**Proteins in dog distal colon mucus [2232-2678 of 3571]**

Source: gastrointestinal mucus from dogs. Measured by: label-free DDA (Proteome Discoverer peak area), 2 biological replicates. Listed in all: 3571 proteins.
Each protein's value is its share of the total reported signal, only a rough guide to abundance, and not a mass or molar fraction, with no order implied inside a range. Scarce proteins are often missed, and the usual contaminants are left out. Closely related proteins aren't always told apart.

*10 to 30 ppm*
symbol,description
A0A5F4BXU9,Uncharacterized protein
A0A5F4CCL4,Uncharacterized protein
A0A5F4CCM1,Peptidylprolyl isomerase
A0A5F4CKM6,Uncharacterized protein
A0A5F4CMW1,V-SNARE coiled-coil homology domain-containing protein
ABCB8,ATP binding cassette subfamily B member 8
ACIN1,Apoptotic chromatin condensation inducer 1
ACOT7,Acyl-CoA thioesterase 7
ADPGK,ADP dependent glucokinase
ANKFY1,Ankyrin repeat and FYVE domain containing 1
ATAD1,ATPase family AAA domain containing 1
ATL3,Atlastin GTPase 3
ATPAF2,ATP synthase mitochondrial F1 complex assembly factor 2
BAP1,BRCA1 associated protein 1
BCL2L14,BCL2 like 14
BPHL,Biphenyl hydrolase like
BUB3,BUB3 mitotic checkpoint protein
BUD31,Uncharacterized protein
C7,Complement C7
CARM1,Coactivator associated arginine methyltransferase 1
CARS1,Cysteinyl-tRNA synthetase
CCDC134,Coiled-coil domain containing 134
CCDC6,Coiled-coil domain containing 6
CCNY,Cyclin Y
CDC45,Cell division cycle 45
CDCP1,CUB domain containing protein 1
CERS2,Ceramide synthase 2
COMMD3,RING-type domain-containing protein
COQ5,"2-methoxy-6-polyprenyl-1,4-benzoquinol methylase, mitochondrial"
CTPS2,CTP synthase
D2HGDH,D-2-hydroxyglutarate dehydrogenase
DDX19A,DEAD-box helicase 19A
DKC1,Dyskerin pseudouridine synthase 1
E2RBJ6,Uncharacterized protein
EIF2A,Eukaryotic translation initiation factor 2A
ELMO3,Engulfment and cell motility 3
ENPP6,Ectonucleotide pyrophosphatase/phosphodiesterase 6
ERGIC2,ERGIC and golgi 2
ESYT1,Extended synaptotagmin 1
FGD4,"FYVE, RhoGEF and PH domain containing 4"
FGFBP1,Fibroblast growth factor binding protein 1
GAPVD1,GTPase activating protein and VPS9 domains 1
GAR1,H/ACA ribonucleoprotein complex subunit
GCA,Grancalcin
GCN1,GCN1 activator of EIF2AK4
GET4,Golgi to ER traffic protein 4
GGA1,"Golgi associated, gamma adaptin ear containing, ARF binding protein 1"
GMPR2,GMP reductase
GOLGA2,Uncharacterized protein
GOSR1,Golgi SNAP receptor complex member 1
GPAA1,Glycosylphosphatidylinositol anchor attachment 1
GPHN,Molybdopterin molybdenumtransferase
GSTM3,Glutathione S-transferase
HOOK1,Hook microtubule tethering protein 1
HSBP1,Heat shock factor binding protein 1
ITGB6,Integrin beta
KIAA2013,
KPNA1,Importin subunit alpha
KPNA3,Importin subunit alpha
LAMTOR1,"Late endosomal/lysosomal adaptor, MAPK and MTOR activator 1"
LANCL1,LanC like 1
LPIN2,Lipin 2
MECR,Mitochondrial trans-2-enoyl-CoA reductase
MIA2,SH3 domain-containing protein
MRPL23,Uncharacterized protein
MRPL27,Mitochondrial ribosomal protein L27
MRPL40,Mitochondrial ribosomal protein L40
MRPS16,Uncharacterized protein
MSRA,Methionine sulfoxide reductase A
MTIF2,Mitochondrial translational initiation factor 2
MTUS1,Microtubule associated scaffold protein 1
MYLPF,"Myosin light chain, phosphorylatable, fast skeletal muscle"
NAA15,"N(alpha)-acetyltransferase 15, NatA auxiliary subunit"
NHEJ1,Non-homologous end joining factor 1
NIT1,Nitrilase 1
NUMB,Protein numb homolog
NUP155,Nucleoporin 155
NUP43,Nucleoporin 43
PATJ,InaD-like protein
PDE3A,Phosphodiesterase
PFKM,ATP-dependent 6-phosphofructokinase
PLPP1,Phospholipid phosphatase 1
PPP1R1B,Protein phosphatase 1 regulatory inhibitor subunit 1B
PPT1,Palmitoyl-protein thioesterase 1
PREB,Prolactin regulatory element binding
PRPF40A,Pre-mRNA processing factor 40 homolog A
PRPS2,Phosphoribosyl pyrophosphate synthetase 2
PSMB9,Proteasome subunit beta
PTPN1,Tyrosine-protein phosphatase non-receptor type
PTPN11,Protein tyrosine phosphatase non-receptor type 11
RAB21,"RAB21, member RAS oncogene family"
RABAC1,PRA1 family protein
RAP1GDS1,Rap1 GTPase-GDP dissociation stimulator 1
RCOR1,REST corepressor 1
RCOR3,REST corepressor 3
RGN,Regucalcin
RHOT1,Mitochondrial Rho GTPase
RNASET2,Uncharacterized protein
RPL30,Ribosomal_L7Ae domain-containing protein
SCARB2,Scavenger receptor class B member 2
SEC61A1,Protein transport protein Sec61 subunit alpha isoform 1
SERPINA5,Serpin family A member 5
SF3B4,Splicing factor 3b subunit 4
SLC16A1,Solute carrier family 16 member 1
SLC30A7,Solute carrier family 30 member 7
SLC39A7,Zinc transporter SLC39A7
SMAP1,Small ArfGAP 1
SRC,Tyrosine-protein kinase
STARD5,StAR related lipid transfer domain containing 5
SURF4,Surfeit 4
TIA1,TIA1 cytotoxic granule associated RNA binding protein
TM9SF1,Transmembrane 9 superfamily member
TMEM33,Transmembrane protein 33
TMPRSS15,Transmembrane serine protease 15
TNS1,Tensin 1
TOP2B,DNA topoisomerase 2
TXNRD2,Thioredoxin reductase 2
UCHL1,Ubiquitin carboxyl-terminal hydrolase
VPS13C,Vacuolar protein sorting 13 homolog C
WBP2,WW domain binding protein 2
XPOT,Exportin-T
ZC3H15,Zinc finger CCCH-type containing 15
ZFPL1,Zinc finger protein like 1

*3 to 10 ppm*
symbol,protein
A0A5F4BU15,Uncharacterized protein
A0A5F4C4E1,Amidohydro-rel domain-containing protein
A0A5F4DGQ0,ApaG domain-containing protein
AAK1,AP2 associated kinase 1
ABHD6,Abhydrolase domain containing 6
ABR,ABR activator of RhoGEF and GTPase
ACOT11,Acyl-CoA thioesterase 11
ACP2,"Acid phosphatase 2, lysosomal"
ACTL6A,Actin like 6A
AFDN,"Afadin, adherens junction formation factor"
AGPAT4,1-acylglycerol-3-phosphate O-acyltransferase 4
AIFM2,Apoptosis inducing factor mitochondria associated 2
AIP,Peptidylprolyl isomerase
ALG5,ALG5 dolichyl-phosphate beta-glucosyltransferase
ANK1,Ankyrin 1
ANK3,Ankyrin 3
ANO9,Anoctamin
APOC3,Apolipoprotein C-III
APOE,Apolipoprotein E
ARFGEF1,ADP ribosylation factor guanine nucleotide exchange factor 1
ARHGAP5,Rho GTPase activating protein 5
ARHGEF10L,Rho guanine nucleotide exchange factor 10 like
ARHGEF6,Rac/Cdc42 guanine nucleotide exchange factor 6
ASAP2,"ArfGAP with SH3 domain, ankyrin repeat and PH domain 2"
ATG5,Autophagy protein 5
ATP13A1,Cation-transporting ATPase
ATP6V0D1,V-type proton ATPase subunit
ATP6V1D,ATPase H+ transporting V1 subunit D
ATP6V1F,V-type proton ATPase subunit F
ATP6V1H,V-type proton ATPase subunit H
ATPAF1,ATP synthase mitochondrial F1 complex assembly factor 1
AUP1,AUP1 lipid droplet regulating VLDL assembly factor
B4GALT5,"Beta-1,4-galactosyltransferase 5"
BABAM1,BRISC and BRCA1 A complex member 1
BCAS2,BCAS2 pre-mRNA processing factor
BCL2L1,BCL2 like 1
BIRC4,Baculoviral IAP-repeat containing protein 4
BRCC3,BRCA1/BRCA2-containing complex subunit 3
C1GALT1,Glycoprotein-N-acetylgalactosamine 3-beta-galactosyltransferase 1
C21H11orf58,SMAP domain-containing protein
CAD,"Carbamoyl-phosphate synthetase 2, aspartate transcarbamylase, and dihydroorotase"
CALB1,Calbindin 1
CASK,Calcium/calmodulin dependent serine protein kinase
CASP8,Caspase 8
CCDC186,Coiled-coil domain containing 186
CCDC22,Coiled-coil domain containing 22
CCDC90B,Coiled-coil domain containing 90B
CD38,CD38 molecule
CDK20,Cyclin dependent kinase 20
CDK5RAP3,CDK5 regulatory subunit associated protein 3
CDK6,Cyclin dependent kinase 6
CES2,Carboxylic ester hydrolase
CFAP20,Cilia and flagella associated protein 20
CFTR,Cystic fibrosis transmembrane conductance regulator
CHCHD3,MICOS complex subunit
CKAP5,Cytoskeleton associated protein 5
CLIP1,CAP-Gly domain containing linker protein 1
CLPB,"ClpB homolog, mitochondrial AAA ATPase chaperonin"
CLPX,Caseinolytic mitochondrial matrix peptidase chaperone subunit
CNKSR1,Connector enhancer of kinase suppressor of Ras 1
CNOT1,CCR4-NOT transcription complex subunit 1
COG4,Component of oligomeric golgi complex 4
COG5,Component of oligomeric golgi complex 5
COL17A1,Collagen type XVII alpha 1 chain
COL6A5,Collagen type VI alpha 5 chain
COLGALT1,Collagen beta(1-O)galactosyltransferase 1
COMMD9,COMM domain containing 9
COPS2,COP9 signalosome subunit 2
COPS4,COP9 signalosome subunit 4
COPS5,COP9 signalosome subunit 5
COPS6,COP9 signalosome complex subunit 6
COQ6,"Ubiquinone biosynthesis monooxygenase COQ6, mitochondrial"
COX15,Cytochrome c oxidase assembly homolog COX15
CPPED1,Calcineurin like phosphoesterase domain containing 1
CPSF6,Cleavage and polyadenylation specific factor 6
CRACR2A,Calcium release activated channel regulator 2A
CRYM,Crystallin mu
CSTF2,Cleavage stimulation factor subunit 2
CTBP1,C-terminal binding protein 1
CUL1,Cullin 1
CUL4A,Cullin 4A
CUL4B,Cullin 4B
CYGB,Cytoglobin
DCAF8,DDB1 and CUL4 associated factor 8
DCTN6,Dynactin subunit 6
DDI2,Ubiquitin-like domain-containing protein
DDRGK1,DDRGK domain containing 1
DDX23,DEAD-box helicase 23
DDX46,DEAD-box helicase 46
DDX60,DExD/H-box helicase 60
DHCR7,7-dehydrocholesterol reductase
DHRS1,Dehydrogenase/reductase 1
DNAJB12,DnaJ heat shock protein family (Hsp40) member B12
DNAJC11,DnaJ heat shock protein family (Hsp40) member C11
DNAJC13,DnaJ heat shock protein family (Hsp40) member C13
DNAJC7,DnaJ heat shock protein family (Hsp40) member C7
DUT,Deoxyuridine 5'-triphosphate nucleotidohydrolase
E2R5E9,5-hydroxyisourate hydrolase
EDC4,Enhancer of mRNA decapping 4
EFL1,Elongation factor like GTPase 1
EFR3A,EFR3 homolog A
EHD2,EH domain containing 2
EIF3H,Eukaryotic translation initiation factor 3 subunit H
EIF4H,Eukaryotic translation initiation factor 4H
ELF3,E74 like ETS transcription factor 3
EMC3,ER membrane protein complex subunit 3
EMC7,ER membrane protein complex subunit 7
EMD,Emerin
EML2,EMAP like 2
ENDOD1,Endonuclease domain containing 1
EPB41L2,Erythrocyte membrane protein band 4.1 like 2
EPS15,Epidermal growth factor receptor pathway substrate 15
EPS8L1,EPS8 like 1
ERBB2,Receptor protein-tyrosine kinase
ERLEC1,Endoplasmic reticulum lectin 1
ESRP2,Epithelial splicing regulatory protein 2
EXOC7,Exocyst complex component 7
F6XPR6,THUMP domain-containing protein
FAM114A1,Family with sequence similarity 114 member A1
FAM114A2,Family with sequence similarity 114 member A2
FAM177A1,Family with sequence similarity 177 member A1
FAM3B,Family with sequence similarity 3 member B
FAR2,Fatty acyl-CoA reductase
FARSA,Phenylalanyl-tRNA synthetase subunit alpha
FDXR,"NADPH:adrenodoxin oxidoreductase, mitochondrial"
FGR,Tyrosine-protein kinase
FMO5,Dimethylaniline monooxygenase
FMR1,Fragile X mental retardation 1
FNBP1L,Formin binding protein 1 like
FNTB,Protein farnesyltransferase subunit beta
FUNDC2,FUN14 domain containing 2
FUOM,Uncharacterized protein
GALC,Galactocerebrosidase
GALNS,N-acetylgalactosamine-6-sulfatase
GALNT5,Polypeptide N-acetylgalactosaminyltransferase
GBA,Glucosylceramidase
GCAT,Glycine C-acetyltransferase
GFAP,Glial fibrillary acidic protein
GFER,Sulfhydryl oxidase
GNAS,Guanine nucleotide-binding protein G(s) subunit alpha
GNL1,G protein nucleolar 1 (putative)
GOLGA3,Golgin A3
GPC4,Glypican 4
GPLD1,Glycosylphosphatidylinositol specific phospholipase D1
GPX1,Glutathione peroxidase
GTF2I,General transcription factor IIi
HARS2,"Histidyl-tRNA synthetase 2, mitochondrial"
HCK,Tyrosine-protein kinase
HDDC3,HD domain containing 3
HDHD5,Haloacid dehalogenase like hydrolase domain containing 5
HEXA,Uncharacterized protein
HIP1R,Huntingtin interacting protein 1 related
HRG,Histidine rich glycoprotein
HSD17B7,Hydroxysteroid 17-beta dehydrogenase 7
HTRA2,PDZ domain-containing protein
IGF2R,Insulin like growth factor 2 receptor
INSR,Tyrosine-protein kinase receptor
INTS3,Integrator complex subunit 3
IRF6,Interferon regulatory factor 6
ISOC2,Isochorismatase domain containing 2
KIAA1217,
KIF13A,Kinesin family member 13A
KPNA6,Importin subunit alpha
KRTCAP3,Keratinocyte associated protein 3
L2HGDH,L-2-hydroxyglutarate dehydrogenase
LAMP2,Lysosomal associated membrane protein 2
LARP4,La ribonucleoprotein domain family member 4
LARS2,"Leucyl-tRNA synthetase 2, mitochondrial"
LCK,Tyrosine-protein kinase
LCLAT1,Lysocardiolipin acyltransferase 1
LDAH,Lipid droplet associated hydrolase
LOC100856005,DH domain-containing protein
LOC102151792,L-Fucosyltransferase
LOC490877,GBD/FH3 domain-containing protein
LYN,Tyrosine-protein kinase
MAP2K3,Mitogen-activated protein kinase kinase 3
MC5R,mRNA cap guanine-N7 methyltransferase
MCTS1,Malignant T-cell-amplified sequence
MEMO1,Mediator of cell motility 1
METTL27,Methyltransferase like 27
MLPH,Melanophilin
MMAA,Metabolism of cobalamin associated A
MOCS3,Adenylyltransferase and sulfurtransferase MOCS3
MOGAT2,Acyltransferase
MON2,"MON2 homolog, regulator of endosome-to-Golgi trafficking"
MRPL17,Mitochondrial ribosomal protein L17
MRPL33,Uncharacterized protein
MRPL45,Tim44 domain-containing protein
MRPS2,Mitochondrial ribosomal protein S2
MRPS25,Mitochondrial ribosomal protein S25
MRPS28,Mitochondrial ribosomal protein S28
MRPS36,Mitochondrial ribosomal protein S36
MSMO1,Fatty acid hydroxylase domain-containing protein
MYBBP1A,MYB binding protein 1a
MYH16,Masticatory myosin heavy chain 2M
MYO1H,Myosin IH
NADK2,"NAD kinase 2, mitochondrial"
NCEH1,Neutral cholesterol ester hydrolase 1
NEDD4L,E3 ubiquitin-protein ligase
NFKB1,Nuclear factor NF-kappa-B p105 subunit
NSUN2,NOP2/Sun RNA methyltransferase 2
NUP133,Nucleoporin 133
NUP214,Nucleoporin 214
NUP85,Nuclear pore complex protein Nup85
NXF1,Nuclear RNA export factor 1
OSBPL1A,Oxysterol-binding protein
OXR1,Oxidation resistance 1
PALLD,"Palladin, cytoskeletal associated protein"
PARL,Presenilin associated rhomboid like
PARP12,Poly(ADP-ribose) polymerase family member 12
PARP3,
PARP4,
PC,Pyruvate carboxylase
PFDN5,Uncharacterized protein
PFKFB4,"6-phosphofructo-2-kinase/fructose-2,6-biphosphatase 4"
PIGK,GPI-anchor transamidase
PIGN,Phosphatidylinositol glycan anchor biosynthesis class N
PITRM1,Pitrilysin metallopeptidase 1
PLB1,Phospholipase B1
PLBD1,Phospholipase B-like
PLD1,Phospholipase
PLEKHA1,Pleckstrin homology domain containing A1
PLRG1,Pleiotropic regulator 1
PML,Promyelocytic leukemia
PNPLA6,Patatin like phospholipase domain containing 6
PPIL4,Peptidyl-prolyl cis-trans isomerase
PPIP5K1,Inositol hexakisphosphate and diphosphoinositol-pentakisphosphate kinase
PPOX,Protoporphyrinogen oxidase
PPP2R5A,Serine/threonine-protein phosphatase 2A 56 kDa regulatory subunit
PPP4C,Serine/threonine-protein phosphatase
PRPF38A,Pre-mRNA-splicing factor 38A
PSIP1,PC4 and SFRS1 interacting protein 1
PSMD8,"Proteasome 26S subunit, non-ATPase 8"
PTK2,Protein tyrosine kinase 2
PTP4A2,Protein tyrosine phosphatase 4A2
PTRH2,Peptidyl-tRNA hydrolase 2
RAD21,RAD21 cohesin complex component
RBM14,RNA binding motif protein 14
RBM3,RNA binding motif protein 3
RETSAT,Retinol saturase
RHPN2,Rhophilin-2
RPE,Ribulose-phosphate 3-epimerase
RPS12,40S ribosomal protein S12
RPS6KA5,Ribosomal protein S6 kinase
RTCA,RNA 3'-terminal phosphate cyclase
SAMD9L,Sterile alpha motif domain containing 9 like
SARS2,AA_TRNA_LIGASE_II domain-containing protein
SCAMP1,Secretory carrier-associated membrane protein
SCO1,SCO cytochrome c oxidase assembly protein 1
SERHL2,Serine hydrolase like 2
SERPINB9,Serpin family B member 9
SERPINF1,Serpin family F member 1
SETD3,Protein-histidine N-methyltransferase
SH3GL2,"SH3 domain containing GRB2 like 2, endophilin A1"
SH3KBP1,SH3 domain containing kinase binding protein 1
SIDT1,SID1 transmembrane family member 1
SLC35E1,Solute carrier family 35 member E1
SLC9A1,Sodium/hydrogen exchanger
SMARCA4,"SWI/SNF related, matrix associated, actin dependent regulator of chromatin, subfamily a, member 4"
SMARCA5,"SWI/SNF related, matrix associated, actin dependent regulator of chromatin, subfamily a, member 5"
SMARCB1,SWI/SNF-related matrix-associated actin-dependent regulator of chromatin subfamily B member 1
SNRPG,Small nuclear ribonucleoprotein G
SPAG9,Sperm associated antigen 9
SPATS2L,Spermatogenesis associated serine rich 2 like
SPCS1,Signal peptidase complex subunit 1
SPRYD4,SPRY domain containing 4
SRP72,Signal recognition particle subunit SRP72
SRSF6,Serine and arginine rich splicing factor 6
SSBP1,Single stranded DNA binding protein 1
SSRP1,FACT complex subunit SSRP1
STAM2,Signal transducing adaptor molecule 2
STK38L,Non-specific serine/threonine protein kinase
STMN1,Stathmin
STX3,Syntaxin 3
SUPT16H,"SPT16 homolog, facilitates chromatin remodeling subunit"
SUPT5H,Transcription elongation factor SPT5
SUPV3L1,Suv3 like RNA helicase
SURF1,SURF1-like protein
SYTL5,Synaptotagmin like 5
TAP1,Uncharacterized protein
TBC1D15,TBC1 domain family member 15
TBC1D23,TBC1 domain family member 23
TBCE,Tubulin folding cofactor E
TBXAS1,Thromboxane A synthase 1
TCEA1,Transcription elongation factor A1
THOC6,THO complex 6
TJP3,Tight junction protein ZO-3
TMEM51,Transmembrane protein 51
TMF1,TATA element modulatory factor 1
TMIGD1,Transmembrane and immunoglobulin domain containing 1
TOM1L2,Target of myb1 like 2 membrane trafficking protein
TOR1AIP1,Torsin 1A interacting protein 1
TOR1AIP2,Torsin 1A interacting protein 2
TRAPPC1,Trafficking protein particle complex subunit
TRAPPC10,Uncharacterized protein
TRAPPC3,Trafficking protein particle complex subunit
TRIP12,Thyroid hormone receptor interactor 12
TRNT1,tRNA nucleotidyl transferase 1
TRPC5,Transient receptor potential cation channel subfamily C member 5
TSNAX,Uncharacterized protein
TTC39A,Tetratricopeptide repeat domain 39A
UBA5,Ubiquitin like modifier activating enzyme 5
UBE2M,Ubiquitin conjugating enzyme E2 M
UBE2Z,Ubiquitin conjugating enzyme E2 Z
UBE3A,Ubiquitin-protein ligase E3A
UBE3C,Ubiquitin protein ligase E3C
UBFD1,Ubiquitin family domain containing 1
UBLCP1,Ubiquitin like domain containing CTD phosphatase 1
UBR4,Ubiquitin protein ligase E3 component n-recognin 4
UFD1,Ubiquitin recognition factor in ER associated degradation 1
UFL1,UFM1 specific ligase 1
USP15,Ubiquitin carboxyl-terminal hydrolase
VBP1,Prefoldin subunit 3
VCPIP1,Valosin containing protein interacting protein 1
VPS13A,Vacuolar protein sorting 13 homolog A
VPS51,VPS51 subunit of GARP complex
WASHC4,WASH complex subunit 4
WBP11,WW domain binding protein 11
WDR77,WD repeat domain 77
WDR90,Mitochondrial Rho GTPase
WIZ,Uncharacterized protein
XRCC5,X-ray repair cross complementing 5
XRN2,5'-3' exoribonuclease
ZC3H18,Zinc finger CCCH-type containing 18